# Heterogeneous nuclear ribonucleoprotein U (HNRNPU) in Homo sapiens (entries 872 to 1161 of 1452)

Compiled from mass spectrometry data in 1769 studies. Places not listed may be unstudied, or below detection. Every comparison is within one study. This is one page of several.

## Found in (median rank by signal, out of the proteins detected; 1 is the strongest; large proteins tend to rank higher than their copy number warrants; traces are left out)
  sural nerve | no. 350 of 920 (1 study)
  tear fluid | no. 630 of 3000 (5 studies, 100 to 2000)
  meninges | no. 620 of 2800 (2 studies, 370 to 880)
  stratum corneum | no. 710 of 3500 (1 study)
  interventricular septum | no. 880 of 5400 (1 study)
  2-cell embryo | no. 940 of 6100 (1 study)
  blood serum | no. 380 of 980 (2 studies, 360 to 400)
  left ventricle myocardium | no. 640 of 2700 (2 studies, 610 to 660)
  coronary artery | no. 370 of 880 (1 study)
  bronchoalveolar lavage fluid | no. 540 of 1900 (4 studies, 380 to 770)
  germinal vesicle oocytes | no. 970 of 6000 (1 study)
  skeletal muscle interstitial fluid | no. 250 of 380 (1 study)
  outer annulus fibrosus | no. 510 of 1500 (1 study)
  skeletal muscle | no. 610 of 2100 (16 studies, middle half 490 to 990)
  heart | no. 690 of 2800 (5 studies, 240 to 730)
  brain parenchyma | no. 310 of 570 (1 study)
  cerebellar cortex | no. 450 of 1100 (2 studies, 110 to 780)
  OCI-AML2 cells | no. 960 of 5200 (2 studies, 31 to 1900)
  ocular surface | no. 530 of 1600 (1 study)
  amygdala | no. 560 of 1700 (1 study)
  lens capsule | no. 360 of 700 (2 studies, 320 to 400)
  drain fluid | no. 530 of 1500 (1 study)
  substantia nigra | no. 960 of 4800 (3 studies, 730 to 970)
  intervertebral disc (Homo sapiens with Mycobacterium tuberculosis) | no. 510 of 1400 (1 study)
  hair shaft | no. 290 of 440 (1 study)
  temporal lobe | no. 860 of 3800 (1 study)
  aortic valve | no. 900 of 3800 (1 study)
  umbilical artery | no. 330 of 500 (1 study)
  nasal secretions | no. 540 of 1400 (1 study)
  bronchoalveolar lavage fluid (Homo sapiens with Severe acute respiratory syndrome coronavirus 2) | no. 410 of 720 (1 study)
  sputum | no. 720 of 2200 (2 studies, 650 to 790)
  follicular fluid | no. 490 of 980 (1 study)
  surgical drain fluid | no. 660 of 1700 (1 study)
  medulla oblongata | no. 870 of 2900 (1 study)
  appendix | no. 720 of 2000 (1 study)
  MCF7-TR cells | no. 600 of 1300 (1 study)
  right ventricle myocardium | no. 920 of 2600 (1 study)
  bile | no. 810 of 2000 (2 studies, 520 to 1100)
  carotid artery | no. 850 of 2200 (1 study)
  uterosacral ligament | no. 540 of 870 (1 study)
  gingival crevicular fluid | no. 550 of 880 (1 study)
  amniotic fluid cells | no. 770 of 1800 (3 studies, 110 to 1000)
  anus | no. 930 of 2600 (1 study)
  epiretinal membrane | no. 630 of 1200 (1 study)
  myocardium | no. 1000 of 2800 (1 study)
  parietal cortex | no. 1200 of 3700 (1 study)
  temporal artery | no. 1400 of 4200 (1 study)
  occipital artery | no. 1400 of 4200 (1 study)
  intervertebral disc | no. 850 of 1400 (1 study)
  prostate tumor orthograft (Homo sapiens with Mus musculus) | no. 1200 of 2700 (1 study)
  sperm | no. 1700 of 4500 (6 studies, 560 to 2000)
  blood | no. 1500 of 3400 (1 study)
  seminal vesicle | no. 1200 of 1800 (1 study)
  mural thrombus | no. 1100 of 1700 (1 study)
  soleus muscle | no. 2000 of 4700 (2 studies, 530 to 3400)
  dental plaque (microbial community with Homo sapiens) | no. 1500 of 2500 (1 study)
  telencephalic organoids | no. 3600 of 5900 (1 study)

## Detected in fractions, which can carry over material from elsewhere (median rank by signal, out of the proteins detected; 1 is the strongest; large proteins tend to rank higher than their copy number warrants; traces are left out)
  HEK293 cells, exported nanoparticle-condensate complexes | no. 3 of 2500 (1 study)
  RPE1 cells, chromatin | no. 5 of 4600 (1 study)
  Jurkat cells, nucleus | no. 5 of 1900 (1 study)
  naive pluripotent stem cells, chromatin | no. 9 of 5600 (1 study)
  REH cells, nucleus | no. 5 of 1400 (1 study)
  K562 cells, NP-40-soluble fraction | no. 10 of 5400 (1 study)
  HAP1 cells, nucleus | no. 9 of 2400 (1 study)
  U2OS cells, chromatin | no. 11 of 3600 (2 studies, 6 to 16)
  Huh7 cells, nucleus | no. 13 of 4200 (1 study)
  HEK293 cells, Sarkosyl-soluble fraction | no. 13 of 3300 (1 study)
  kidney organoids, extracellular matrix | no. 14 of 3500 (1 study)
  HEK293F cells, nucleus | no. 17 of 5100 (1 study)
  rhabdomyosarcoma cells, membranes | no. 16 of 4500 (1 study)
  HEK293T cells, microsomes | no. 22 of 6400 (1 study)
  HEK293 cells, nucleoplasm | no. 18 of 3700 (2 studies, 8 to 27)
  engineered vascular tissue, ECM-enriched extract (guanidine) | no. 26 of 7800 (1 study)
  foreskin fibroblasts, nucleus | no. 20 of 4500 (1 study)
  fibroblasts, nucleus (Homo sapiens with Murine respirovirus) | no. 25 of 6600 (1 study)
  fibroblasts, nucleus | no. 25 of 6600 (1 study)
  U2OS cells, nucleus | no. 15 of 2300 (2 studies, 13 to 17)
  RPE1 cells, DNA-protein cross-links | no. 16 of 2200 (1 study)
  iPSC-derived cortical neurons, insoluble fraction | no. 21 of 3200 (1 study)
  HEK293 cells, nucleus | no. 13 of 1200 (1 study)
  BEL-1 cells, cell surface | no. 18 of 2300 (1 study)
  SU-DHL-5 cells, chromatin | no. 22 of 3400 (1 study)
  U2OS cells, SDS-insoluble fraction | no. 13 of 1000 (1 study)
  H1299 cells, nuclear inclusions | no. 24 of 3300 (1 study)
  HCT116 cells, nucleoli | no. 13 of 970 (1 study)
  RPE-1 cells, cell-derived extracellular matrix | no. 15 of 1200 (1 study)
  kidney organoids, cellular fraction | no. 28 of 4100 (1 study)
  RS4;11 cells, cell surface | no. 23 of 2600 (1 study)
  MDA-MB-231 cells, nucleus | no. 31 of 4600 (1 study)
  KOPN-8 cells, cell surface | no. 22 of 2100 (1 study)
  ARH-77 cells, cell surface | no. 26 of 2500 (1 study)
  HEK293T cells, polyG inclusions | no. 12 of 520 (1 study)
  HEK293T cells, FUS droplets | no. 26 of 2400 (1 study)
  U2OS cells, microtubule-enriched residue | no. 29 of 2800 (1 study)
  KBM-7 cells, chromatin | no. 31 of 3200 (1 study)
  K562 cells, lysosomes | no. 34 of 3700 (1 study)
  A549 cells, nucleus | no. 22 of 1500 (1 study)
  PNT2 cells, membranes | no. 33 of 3000 (1 study)
  HEK293 cells, chromatin | no. 43 of 4500 (1 study)
  MIA PaCa-2 cells, membranes | no. 31 of 2300 (1 study)
  Huh7 cells, cytoplasm | no. 52 of 5700 (1 study)
  angular gyrus, sarkosyl-insoluble fraction | no. 62 of 7500 (1 study)
  pancreatic cancer cell lines, nucleus | no. 38 of 2800 (1 study)
  MOLM-13 cells, mitochondria | no. 33 of 2100 (1 study)
  SH-SY5Y cells, extracellular neuromelanin-like granules | no. 32 of 1900 (1 study)
  BV-173 cells, cell surface | no. 38 of 2500 (1 study)
  BEAS-2B cells, nucleus | no. 48 of 3600 (1 study)
  fetal cortex cerebroids, soluble ECM fraction | no. 44 of 2800 (1 study)
  EBV B lymphoblastoid cells, cell surface | no. 44 of 2700 (1 study)
  REH cells, cell surface | no. 43 of 2300 (1 study)
  SK-BR-3 cells, membranes | no. 45 of 2500 (1 study)
  TOM-1 cells, cell surface | no. 45 of 2300 (1 study)
  SEM cells, cell surface | no. 46 of 2400 (1 study)
  cerebral cortex, sarkosyl-insoluble fraction | no. 41 of 1800 (1 study)
  SUP-B15 cells, cell surface | no. 48 of 2300 (1 study)
  lung fibroblasts, extracellular matrix | no. 29 of 850 (1 study)
  fetal cortex cerebroids, cellular CHAPS-soluble fraction | no. 52 of 2700 (1 study)
  L363 cells, cell surface | no. 55 of 3000 (1 study)
  BLaER1 cells, chromatin | no. 72 of 4800 (1 study)
  K562 cells, lysosomal insoluble fraction | no. 63 of 3600 (1 study)
  KG-1a cells, SMA-resistant membranes | no. 55 of 2700 (1 study)
  HCT116 cells, nucleus | no. 63 of 3100 (4 studies, 4 to 110)
  CD138+ myeloma plasma cells, cell surface | no. 26 of 510 (1 study)
  AMO-1 cells, cell surface | no. 60 of 2600 (3 studies, 57 to 100)
  glioblastoma cells, mitochondria-associated membranes | no. 100 of 7500 (1 study)
  brain, sarkosyl-insoluble fraction | no. 59 of 2500 (1 study)
  C-33 A cells, cytoplasm | no. 57 of 2300 (1 study)
  virions (Zaire ebolavirus with Homo sapiens) | no. 71 of 3300 (1 study)
  KU812 cells, RNA-binding proteome | no. 46 of 1400 (1 study)
  breast cancer bone metastatic cells, Dact1 condensates | no. 41 of 1100 (1 study)
  MDA-MB-231 cells, sheddome supernatant | no. 57 of 2100 (1 study)
  coronary artery endothelial cells, nucleus | no. 43 of 1200 (1 study)
  RPMI 8226 cells, cell surface | no. 68 of 2900 (2 studies, 60 to 76)
  NCCIT cells, membranes | no. 74 of 3400 (1 study)
  KM12L4a cells, culture medium | no. 68 of 2700 (1 study)
  HD-MB03 cells, nucleus | no. 62 of 2200 (1 study)
  16HBE14o- cells, microvesicles | no. 84 of 3800 (1 study)
  HIPEC cells, extracellular vesicles (Homo sapiens with Human betaherpesvirus 5) | no. 66 of 2300 (1 study)
  KE-37 cells, centrosomes | no. 76 of 3000 (1 study)
  fetal cortex cerebroids, insoluble extracellular matrix fraction | no. 75 of 2500 (1 study)
  HEK293 cells, cytosol | no. 72 of 2200 (2 studies, 31 to 110)
  HCT116 cells, membranes | no. 86 of 3100 (2 studies, 51 to 120)
  MCF7 cells, nucleus | no. 51 of 980 (1 study)
  dermal fibroblasts, extracellular matrix | no. 61 of 1400 (1 study)
  cerebral cortex, microvessels | no. 130 of 6100 (1 study)
  metastatic melanoma tissue, extracellular vesicles | no. 140 of 6000 (1 study)
  SW1353 cells, ribosomes | no. 34 of 360 (1 study)
  T-47D cells, extracellular vesicles | no. 47 of 690 (1 study)
  HEK293 cells, polysome fractions 11-20 | no. 87 of 2300 (1 study)
  monocyte-derived macrophages, cell surface | no. 55 of 890 (1 study)
  trophectoderm stem cells, cell surface | no. 59 of 1000 (1 study)
  SH-SY5Y cells, cell surface | no. 90 of 2300 (1 study)
  HIPEC cells, extracellular vesicles | no. 89 of 2200 (1 study)
  myoblasts, membranes | no. 110 of 3000 (1 study)
  SiHa cells, cytoplasm | no. 91 of 2200 (1 study)
  pancreatic cancer cell lines, cell surface | no. 120 of 3600 (1 study)
  MM.1S cells, cell surface | no. 110 of 2900 (1 study)
  H69AR cells, membranes | no. 57 of 830 (1 study)
  HCT116 cells, cytoplasm | no. 110 of 3000 (2 studies, 54 to 160)
  iPSC-derived cardiac fibroblast matrix, decellularized extracellular matrix | no. 150 of 5700 (1 study)
  HEK293T cells, SDS-insoluble fraction | no. 34 of 280 (1 study)
  pancreatic cancer stem cells, culture medium | no. 79 of 1400 (1 study)
  Jurkat cells, SMA-resistant membranes | no. 82 of 1500 (1 study)
  NGP cells, plasma membrane | no. 160 of 5500 (1 study)
  HEK293F cells, sucrose cushion pellet | no. 98 of 2000 (1 study)
  primary NK cells, extracellular vesicles | no. 92 of 1700 (1 study)
  MDS-L cells, nucleus | no. 110 of 2400 (1 study)
  fibroblasts, ribosomes | no. 45 of 400 (1 study)
  COLO 205 cells, extracellular vesicles | no. 100 of 2100 (1 study)
  engineered vascular tissue, soluble extract | no. 210 of 8100 (1 study)
  16HBE14o- cells, extracellular vesicles | no. 67 of 830 (1 study)
  prostate cancer cells, culture medium | no. 140 of 3600 (2 studies, 130 to 150)
  SupT1 cells, virions (Homo sapiens with Human immunodeficiency virus 1) | no. 46 of 370 (1 study)
  LAPC-4 cells, extracellular vesicles | no. 180 of 5600 (1 study)
  HEK293 cells, polysome fractions 9-10 | no. 130 of 2900 (1 study)
  THP-1 cells, culture medium | no. 110 of 2000 (1 study)
  HEK293 cells, soluble fraction | no. 170 of 4300 (1 study)
  frontal cortex, sarkosyl-insoluble fraction | no. 96 of 1400 (2 studies, 46 to 150)
  activated naive B cells, organelles | no. 58 of 470 (1 study)
  HL-60 cells, SMA-resistant membranes | no. 99 of 1400 (1 study)
  HEK293F cells, cytosol | no. 140 of 2900 (1 study)
  Caco-2 cells, membranes | no. 140 of 2600 (1 study)
  PC-3 cells, membranes | no. 180 of 4600 (1 study)
  circulating angiogenic cells, culture medium | no. 94 of 1100 (1 study)
  pancreatic cancer cells, culture medium | no. 100 of 1300 (1 study)
  HCT116 cells, mitochondria | no. 150 of 2700 (1 study)
  HEK293T cells, virus-like particles | no. 36 of 150 (1 study)
  MDA-MB-231 cells, extracellular vesicles | no. 130 of 1900 (3 studies, 92 to 390)
  MRC-5 cells, membranes | no. 160 of 2800 (1 study)
  SW480 cells, extracellular vesicles | no. 130 of 2000 (1 study)
  cerebral cortex, insoluble fraction | no. 100 of 1200 (1 study)
  brain microvessels, microvessels | no. 120 of 1600 (1 study)
  fibroblasts, organelles | no. 260 of 6700 (1 study)
  retina, extracellular vesicles | no. 120 of 1300 (1 study)
  HCT116 cells, extracellular vesicles | no. 140 of 1800 (1 study)
  umbilical vein endothelial cells, mitochondria | no. 180 of 2900 (1 study)
  cerebellum, extracellular matrix | no. 68 of 390 (1 study)
  HEK293T cells, extracellular vesicles | no. 170 of 2300 (4 studies, 120 to 260)
  brain tumor, extracellular matrix | no. 64 of 340 (1 study)
  pancreatic cancer cell lines, culture medium | no. 150 of 1800 (1 study)
  T47D cells, mitochondria | no. 160 of 2100 (1 study)
  HepG2 cells, mitochondria | no. 150 of 1700 (1 study)
  LoVo cells, extracellular vesicles | no. 160 of 2000 (1 study)
  HBEC34-KT cells, culture medium | no. 260 of 5000 (1 study)
  A549 cells, early endosomes (Homo sapiens with Influenza A virus) | no. 310 of 7400 (1 study)
  K562 cells, SMA-resistant membranes | no. 97 of 710 (1 study)
  Jurkat cells, extracellular vesicles | no. 210 of 3100 (2 studies, 140 to 270)
  UM-UC-3 cells, extracellular matrix | no. 99 of 650 (1 study)
  T128 cells, cell surface | no. 200 of 2800 (1 study)
  vascular smooth muscle cells, extracellular matrix | no. 86 of 480 (1 study)
  HEK293F cells, cytoplasm | no. 300 of 5700 (1 study)
  MIA PaCa-2 cells, culture medium | no. 200 of 2500 (3 studies, 180 to 280)
  THP-1 macrophages, culture medium | no. 120 of 970 (3 studies, 25 to 270)
  K562 cells, extracellular vesicles | no. 170 of 1700 (2 studies, 79 to 260)
  3D bone model, culture medium | no. 190 of 2300 (1 study)
  angular gyrus, Sarkosyl-soluble fraction | no. 260 of 4000 (1 study)
  HaCaT cells, culture medium | no. 150 of 1300 (1 study)
  retina, lysis buffer extract | no. 270 of 4400 (1 study)
  HAP1 cells, mitochondria | no. 220 of 2700 (1 study)
  NLF cells, plasma membrane | no. 280 of 4300 (1 study)
  MCF7 cells, cytosol | no. 120 of 810 (1 study)
  U937 cells, culture medium | no. 190 of 2100 (1 study)
  AC16 cells, extracellular vesicles | no. 190 of 2000 (1 study)
  keratinocytes, integrin adhesion complexes | no. 160 of 1500 (1 study)
  breast cancer cell lines, culture medium | no. 160 of 1500 (1 study)
  wound fluid, peptide fraction (<30 kDa filtrate) | no. 130 of 840 (1 study)
  myeloma plasma cells, cell surface | no. 200 of 2000 (1 study)
  MIHA cells, extracellular vesicles | no. 190 of 1800 (1 study)
  MDA-MB-231 cells, membranes | no. 290 of 4300 (1 study)
  fibroblasts, organelles (Homo sapiens with Murine respirovirus) | no. 360 of 6700 (1 study)
  Huh7 cells, polysomes (Homo sapiens with Poliovirus) | no. 140 of 990 (1 study)
  natural killer cells, extracellular vesicles | no. 120 of 700 (1 study)
  BJ fibroblasts, protein aggregates | no. 170 of 1500 (1 study)
  breast, extracellular matrix | no. 100 of 540 (1 study)
  fibroblasts, mitochondria | no. 220 of 2300 (1 study)
  HF-TERT fibroblasts, cell surface (Homo sapiens with human cytomegalovirus) | no. 190 of 1700 (1 study)
  BEAS-2B cells, cytoplasm | no. 280 of 3800 (1 study)
  MDA-MB-468 cells, culture medium | no. 220 of 2400 (1 study)
  bronchial epithelial cells, mucus | no. 290 of 4000 (1 study)
  stomach, ultrafiltrate below 10 kDa | no. 190 of 1700 (1 study)
  PLB-985 cells, extracellular vesicles | no. 180 of 1500 (1 study)
  HUVEC, extracellular matrix deposit | no. 190 of 1700 (1 study)
  PANC-1 cells, culture medium | no. 240 of 2800 (1 study)
  IMR-90 cells, insoluble fraction | no. 400 of 7300 (1 study)
  HEK293F cells, microsomes | no. 280 of 3500 (1 study)
  A3.01 cells, extracellular vesicles | no. 130 of 770 (1 study)
  1411H cells, culture medium | no. 150 of 990 (1 study)
  HCC4018 cells, culture medium | no. 180 of 1500 (1 study)
  16HBE14o- cells, microvesicles (Homo sapiens with Mycobacteroides abscessus) | no. 320 of 4500 (1 study)
  vascular smooth muscle cells, extracellular vesicles | no. 300 of 3900 (1 study)
  IMR-90 cells, lysosomes | no. 170 of 1300 (1 study)
  OMM2.5 cells, extracellular vesicles | no. 190 of 1600 (1 study)
  SH-SY5Y cells, plasma membrane | no. 330 of 4600 (1 study)
  OE21 cells, culture medium | no. 170 of 1200 (1 study)
  MDA-MB-231 cells, mitochondria | no. 220 of 2100 (1 study)
  mammary epithelial cells, ribosomes | no. 150 of 880 (1 study)
  podocytes, integrin adhesion complexes | no. 88 of 320 (1 study)
  U2OS cells, mitochondria | no. 230 of 2100 (1 study)
  PLB-985 cells, extracellular vesicles (Homo sapiens with Aspergillus fumigatus) | no. 200 of 1500 (1 study)
  PC-3 cells, extracellular vesicles | no. 300 of 3600 (1 study)
  appendix, lysosome-enriched fraction | no. 240 of 2100 (1 study)
  SK-N-AS cells, plasma membrane | no. 340 of 4400 (1 study)
  iPSC-derived astrocytes, extracellular vesicles (Homo sapiens with JC polyomavirus) | no. 310 of 3600 (1 study)
  MEG-01 cells, secretome | no. 250 of 2300 (1 study)
  neutrophils, cytosol | no. 200 of 1500 (1 study)
  Caco-2 cells, extracellular vesicles | no. 210 of 1700 (1 study)
  BxPC-3 cells, culture medium | no. 270 of 2600 (1 study)
  HL-60 cells, nucleus | no. 210 of 1600 (2 studies, 32 to 390)
  Huh7 cells, polysomes | no. 170 of 990 (1 study)
  Huh7 cells, polysomes (Homo sapiens with Zika virus) | no. 170 of 960 (1 study)
  CD4+ T cells, cell surface | no. 110 of 420 (1 study)
  hippocampus, RIPA buffer extract | no. 350 of 4200 (1 study)
  MCF-7 cells, extracellular vesicles | no. 240 of 2000 (4 studies, 140 to 420)
  DOK cells, migrasomes | no. 260 of 2300 (1 study)
  LNCaP cells, extracellular vesicles | no. 340 of 3800 (1 study)
  MOLM-14 cells, extracellular vesicles | no. 290 of 2800 (1 study)
  Ewing sarcoma xenograft tumors, plasma membrane (Homo sapiens with Mus musculus) | no. 240 of 1800 (1 study)
  stomach, ultrafiltrate fraction (<10 kDa) | no. 110 of 410 (1 study)
  DiFi cells, extracellular nanoparticles | no. 200 of 1300 (1 study)
  placenta, extracellular matrix | no. 190 of 1100 (1 study)
  Capan-2 cells, culture medium | no. 130 of 560 (1 study)
  liver, low-speed pellet | no. 340 of 3600 (1 study)
  AGS cells, extracellular vesicles | no. 220 of 1400 (1 study)
  trophectoderm stem cells, nanovesicles | no. 260 of 2100 (1 study)
  MDA-MB-231 cells, cytosol | no. 370 of 4200 (1 study)
  N/TERT keratinocytes, culture medium | no. 160 of 740 (1 study)
  IMR-5 cells, plasma membrane | no. 390 of 4500 (1 study)
  brain microvascular endothelial cells, extracellular vesicles | no. 230 of 1500 (3 studies, 160 to 240)
  A549 cells, late endosomes (Homo sapiens with Influenza A virus) | no. 500 of 7200 (1 study)
  Huh7 cells, polysomes (Homo sapiens with Dengue virus) | no. 180 of 880 (1 study)